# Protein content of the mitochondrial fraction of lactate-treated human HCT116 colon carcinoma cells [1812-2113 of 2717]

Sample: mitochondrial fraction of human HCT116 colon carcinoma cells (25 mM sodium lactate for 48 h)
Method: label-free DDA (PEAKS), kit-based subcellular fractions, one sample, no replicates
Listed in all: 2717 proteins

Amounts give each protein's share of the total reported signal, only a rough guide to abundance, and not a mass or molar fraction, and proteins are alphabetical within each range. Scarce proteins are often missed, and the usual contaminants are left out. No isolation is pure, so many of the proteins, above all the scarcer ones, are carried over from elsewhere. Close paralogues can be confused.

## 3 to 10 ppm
ABCF1: annotated in: cytoplasm and nucleus; ABHD12: annotated in: endoplasmic reticulum; ACAD10; ACP1: annotated in: cytoplasm; ADRM1: annotated in: cytoplasm and nucleus; AK3: annotated in: mitochondrion; ALAS1: annotated in: mitochondrion; AMFR: annotated in: endoplasmic reticulum; ANP32E: annotated in: cytoplasm and nucleus; ANXA7; AP2A2: annotated in: cell membrane and membrane; AP2S1: annotated in: cell membrane and membrane; AP3D1: annotated in: cytoplasm and Golgi; AP3S1: annotated in: Golgi and cytoplasmic vesicle membrane; APOBEC3C: annotated in: nucleus and cytoplasm; ARHGEF7: annotated in: cell junction and focal adhesion; ARPC5: annotated in: cytoplasm and cytoskeleton; ARVCF: annotated in: cell junction and adherens junction.
ATP1A2: annotated in: membrane and cell membrane; ATP1A3: annotated in: cell membrane; ATP6AP2: annotated in: endoplasmic reticulum and lysosome; ATP6V0C: annotated in: cytoplasmic vesicle and clathrin-coated vesicle membrane; ATP6V1E1: annotated in: apical cell membrane and cytoplasmic vesicle; ATXN10: annotated in: cytoplasm and perinuclear region; AUH: annotated in: mitochondrion; BNIP1: annotated in: endoplasmic reticulum and mitochondrion; BOLA2: annotated in: cytoplasm and nucleus; BRI3BP: annotated in: mitochondrion; C15orf61: annotated in: secreted; C3orf33: annotated in: membrane and secreted; C8orf82; CANT1: annotated in: endoplasmic reticulum and Golgi; CAPZA2; CARM1: annotated in: nucleus and cytoplasm; CAV2: annotated in: nucleus and cytoplasm; CBX8: annotated in: nucleus.
CD63: annotated in: cell membrane and lysosome; CDC42SE2: annotated in: cytoplasm and cytoskeleton; CDIPT: annotated in: endoplasmic reticulum and cell membrane; CELF1: annotated in: nucleus and cytoplasm; CENPB: annotated in: nucleus and chromosome; CEP250: annotated in: cytoplasm and perinuclear region; CETN3: annotated in: cytoplasm and cytoskeleton; CLDN3: annotated in: cell junction and tight junction; CMPK1: annotated in: nucleus and cytoplasm; CNNM2: annotated in: cell membrane; CNOT11: annotated in: cytoplasm and nucleus; COPZ1: annotated in: cytoplasm and Golgi; COQ8A: annotated in: mitochondrion; COQ9: annotated in: mitochondrion; COX17: annotated in: mitochondrion and cytoplasm; CPNE1: annotated in: nucleus and cytoplasm; CPS1: annotated in: mitochondrion and nucleus; CPT2: annotated in: mitochondrion.
CRYZ: annotated in: cytoplasm; CSNK2A2: annotated in: nucleus and cytoplasm; CTSC: annotated in: lysosome; CUL1; CUX2: annotated in: nucleus; CYP24A1: annotated in: mitochondrion; CYRIB: annotated in: membrane and mitochondrion; DAZAP1: annotated in: cytoplasm and nucleus; DBNL: annotated in: cytoplasm and cytoskeleton; DCAF7: annotated in: cytoplasm and nucleus; DCAKD; DCTN2: annotated in: cytoplasm and cytoskeleton; DDX19A: annotated in: cytoplasm and nucleus; DDX20: annotated in: cytoplasm and nucleus; DHRS7B: annotated in: endoplasmic reticulum; DNAJC1: annotated in: endoplasmic reticulum and nucleus; DNAJC30: annotated in: mitochondrion; DYNC1I2: annotated in: cytoplasm and cytoskeleton.
DYNC1LI1: annotated in: cytoplasm and chromosome; EDC4: annotated in: cytoplasm and p-body; EHD4: annotated in: early endosome membrane and recycling endosome membrane; EHHADH: annotated in: peroxisome; EIF1: annotated in: cytoplasm; EIF5: annotated in: cytoplasm; EMC3: annotated in: endoplasmic reticulum; EMC4: annotated in: endoplasmic reticulum; ERBIN: annotated in: cell junction and hemidesmosome; ERGIC2: annotated in: endoplasmic reticulum and Golgi; ESRP1: annotated in: nucleus; ETHE1: annotated in: cytoplasm and nucleus; EXTL2: annotated in: endoplasmic reticulum and secreted; FAHD1: annotated in: mitochondrion and cytoplasm; FBXL4: annotated in: cytoplasm and nucleus; FDPS: annotated in: cytoplasm; FKBP1A: annotated in: cytoplasm and cytosol; FLII: annotated in: nucleus and cytoplasm.
FLNC: annotated in: cytoplasm and membrane; FRMD5: annotated in: membrane and cell junction; GAK: annotated in: cytoplasm and perinuclear region; GAPVD1: annotated in: membrane and endosome; GEMIN5: annotated in: nucleus and nucleoplasm; GFM1: annotated in: mitochondrion; GGH: annotated in: secreted and extracellular space; GIGYF2; GK: annotated in: mitochondrion and nucleus; GK3: annotated in: mitochondrion and cytoplasm; GLB1: annotated in: lysosome and cytoplasm; GLCE: annotated in: Golgi; GLO1; GM2A: annotated in: lysosome; GNG10: annotated in: cell membrane; GOLM2: annotated in: membrane; GORASP2: annotated in: Golgi and endoplasmic reticulum; GOSR1: annotated in: Golgi.
GPAT2: annotated in: mitochondrion; GRWD1: annotated in: nucleus and nucleolus; GSPT1; GSPT2: annotated in: cytoplasm; GTF2F1: annotated in: nucleus; GTPBP6; HAT1: annotated in: nucleus and mitochondrion; HDAC2: annotated in: nucleus and cytoplasm; HLA-H: annotated in: cell membrane; HMOX1: annotated in: endoplasmic reticulum; HNRNPLL; HSDL2: annotated in: peroxisome and mitochondrion; IPO4: annotated in: cytoplasm and nucleus; IRF2BP2: annotated in: cytoplasm and nucleus; ITGA5: annotated in: cell membrane and cell junction; ITPA: annotated in: cytoplasm; ITPR2: annotated in: endoplasmic reticulum and cytoplasmic vesicle; KDM1A: annotated in: nucleus and chromosome.
KIF2A: annotated in: cytoplasm and cytoskeleton; KPNA1: annotated in: cytoplasm and nucleus; KRR1: annotated in: nucleus and nucleolus; LAMTOR4: annotated in: lysosome; LANCL1: annotated in: cytoplasm and cell membrane; LAP3: annotated in: cytoplasm; LEMD2: annotated in: nucleus and cytoplasm; LLGL2: annotated in: cytoplasm; LMBRD1: annotated in: endoplasmic reticulum and lysosome; LNPK: annotated in: endoplasmic reticulum; LPCAT2: annotated in: endoplasmic reticulum and Golgi; LPCAT3: annotated in: endoplasmic reticulum; LRRC47; LRRC8A: annotated in: cell membrane and lysosome; LYAR: annotated in: nucleus and nucleolus; MACF1: annotated in: cytoplasm and cytoskeleton; MAGOH: annotated in: nucleus and cytoplasm; MAGOHB: annotated in: nucleus.
MAN1B1: annotated in: endoplasmic reticulum; MANF: annotated in: secreted and endoplasmic reticulum; MAP2K1: annotated in: cytoplasm and cytoskeleton; MAP2K2: annotated in: cytoplasm and membrane; MBLAC2: annotated in: endoplasmic reticulum and cell membrane; MCUR1: annotated in: mitochondrion; MEST: annotated in: endoplasmic reticulum; MFSD10: annotated in: nucleus and cell membrane; MIGA1: annotated in: mitochondrion; MMS19: annotated in: nucleus and cytoplasm; MOV10: annotated in: cytoplasm and p-body; MPST: annotated in: cytoplasm and mitochondrion; MPZL1: annotated in: membrane; MRM2: annotated in: mitochondrion; MRPS16: annotated in: mitochondrion; MTERF3: annotated in: mitochondrion; MTG2: annotated in: mitochondrion; MTIF2: annotated in: mitochondrion.
MTOR: annotated in: lysosome and endoplasmic reticulum; MVP: annotated in: cytoplasm and nucleus; MYO18A: annotated in: Golgi and cytoplasm; MYO1E: annotated in: cytoplasm and cytoskeleton; NAMPT: annotated in: nucleus and cytoplasm; NAPA: annotated in: cell membrane; NCKAP1: annotated in: cell membrane and cell projection; NDFIP1: annotated in: endosome membrane and Golgi; NECTIN3: annotated in: cell membrane and postsynaptic cell membrane; NEDD8: annotated in: nucleus; NFIC: annotated in: nucleus; NFS1: annotated in: mitochondrion and cytoplasm; NHLRC2: annotated in: cytoplasm and cytosol; NMT1: annotated in: cytoplasm and cytosol; NOA1: annotated in: mitochondrion; NOTCH2: annotated in: cell membrane and nucleus; NPC2: annotated in: secreted and endoplasmic reticulum; NUCB1: annotated in: Golgi and cytoplasm.
NUCB2: annotated in: Golgi and membrane; NUDCD1: annotated in: cytoplasm and nucleus; NUP107: annotated in: nucleus and nuclear pore complex; NUP153: annotated in: nucleus and nuclear pore complex; NUP43: annotated in: chromosome and centromere; NUP58: annotated in: nucleus and nuclear pore complex; NUP88: annotated in: nucleus and nuclear pore complex; PACSIN3: annotated in: cytoplasm and cell membrane; PAPSS1; PCNT: annotated in: cytoplasm and cytoskeleton; PCYT1A: annotated in: cytoplasm and cytosol; PDAP1; PDCD4: annotated in: nucleus and cytoplasm; PHF6: annotated in: nucleus and nucleolus; PHLDA2: annotated in: cytoplasm and membrane; PLD6: annotated in: mitochondrion and Golgi; PLIN2: annotated in: membrane and lipid droplet; PLS1: annotated in: cytoplasm and cell projection.
PODXL: annotated in: apical cell membrane and cell projection; POLDIP3: annotated in: nucleus and cytoplasm; POLR1C: annotated in: nucleus and nucleolus; PPDPF; PPIL4: annotated in: nucleus; PPP1CB: annotated in: cytoplasm and nucleus; PPP1CC: annotated in: cytoplasm and nucleus; PPP1R10: annotated in: nucleus and chromosome; PPP2R2A; PPT1: annotated in: lysosome and secreted; PRKACB: annotated in: cytoplasm and cell membrane; PRKAR2A: annotated in: cytoplasm and cell membrane; PRPF3: annotated in: nucleus; PRPF31: annotated in: nucleus and cajal body; PSMD5; PSME2; PTDSS2: annotated in: endoplasmic reticulum; RAB11FIP1: annotated in: recycling endosome and cytoplasmic vesicle.
RAB12: annotated in: recycling endosome membrane and lysosome; RAB25: annotated in: cell membrane and cytoplasmic vesicle; RAB29: annotated in: cell membrane and cytoplasm; RAB2B: annotated in: cell membrane and endoplasmic reticulum; RAB3D: annotated in: cell membrane; RAB4A: annotated in: membrane and cytoplasm; RBFA: annotated in: mitochondrion; RBM17: annotated in: nucleus; RBP1: annotated in: cytoplasm and lipid droplet; RCC1L: annotated in: mitochondrion; REEP5: annotated in: endoplasmic reticulum and sarcoplasmic reticulum membrane; REEP6: annotated in: endoplasmic reticulum and cytoplasmic vesicle; RFC1: annotated in: nucleus; RFC2: annotated in: nucleus; RFC3: annotated in: nucleus; RFC5: annotated in: nucleus; RMDN1: annotated in: cytoplasm and cytoskeleton; RMDN2: annotated in: membrane and cytoplasm.
ROCK2: annotated in: cytoplasm and cell membrane; RPS28: annotated in: cytoplasm and cytosol; RPS29: annotated in: cytoplasm and cytosol; RPUSD3: annotated in: mitochondrion; RRAS: annotated in: cell membrane; RRAS2: annotated in: cell membrane and Golgi; RUSF1: annotated in: membrane; SARNP: annotated in: nucleus; SART3: annotated in: nucleus and nucleoplasm; SEPTIN10: annotated in: cytoplasm and cytoskeleton; SGTA: annotated in: cytoplasm and nucleus; SKIC8: annotated in: nucleus and cytoplasm; SLC25A23: annotated in: mitochondrion; SLC25A51: annotated in: mitochondrion; SLC35A2: annotated in: endoplasmic reticulum and Golgi; SLC39A14: annotated in: cell membrane and apical cell membrane; SLC4A7: annotated in: basolateral cell membrane and apical cell membrane; SLC67A1: annotated in: apical cell membrane.
SLTM: annotated in: nucleus; SMARCC1: annotated in: nucleus and cytoplasm; SMPD4: annotated in: endoplasmic reticulum and Golgi; SMS; SNRNP27: annotated in: nucleus; SRP54: annotated in: nucleus and cytoplasm; STIM1: annotated in: cell membrane and endoplasmic reticulum; STIM2: annotated in: endoplasmic reticulum; STING1: annotated in: endoplasmic reticulum and cytoplasm; STX10: annotated in: Golgi; STX18: annotated in: endoplasmic reticulum and Golgi; STX5: annotated in: endoplasmic reticulum and Golgi; SUGT1: annotated in: cytoplasm and nucleus; SUN1: annotated in: nucleus; SYBU: annotated in: cytoplasm and cytoskeleton; TFCP2: annotated in: nucleus; TMEM160: annotated in: mitochondrion; TMEM209: annotated in: membrane and nucleus.
TMEM230: annotated in: membrane and Golgi; TMEM59: annotated in: late endosome membrane and lysosome; TMUB1: annotated in: membrane and postsynaptic cell membrane; TNFRSF10B: annotated in: membrane; TOMM34: annotated in: cytoplasm and mitochondrion; TPBG: annotated in: cell membrane; TRIM32: annotated in: cytoplasm and mitochondrion; TRMT112: annotated in: nucleus and nucleoplasm; TRMT61A: annotated in: nucleus; TSPAN1: annotated in: cell membrane and lysosome; TSPAN14: annotated in: cell membrane; TTC19: annotated in: mitochondrion; TUBG1: annotated in: cytoplasm and cytoskeleton; TUBG2: annotated in: cytoplasm and cytoskeleton; TWF1: annotated in: cytoplasm and cytoskeleton; TWF2: annotated in: cytoplasm and cytoskeleton; UBA5: annotated in: cytoplasm and nucleus; UBE2K: annotated in: cytoplasm.
UBE2Z: annotated in: cytoplasm and nucleus; UQCC6: annotated in: mitochondrion; USP14: annotated in: cytoplasm and cell membrane; VAMP8: annotated in: lysosome and early endosome membrane; VPS26A: annotated in: cytoplasm and endosome membrane; VPS29: annotated in: cytoplasm and membrane; VTI1A: annotated in: cytoplasmic vesicle and Golgi; WDR33: annotated in: nucleus; WDR5: annotated in: nucleus; WDR82: annotated in: nucleus and chromosome; YIPF6: annotated in: Golgi; ZDHHC13: annotated in: Golgi and cytoplasmic vesicle membrane; ZDHHC20: annotated in: Golgi and cell membrane; ZW10: annotated in: cytoplasm and endoplasmic reticulum.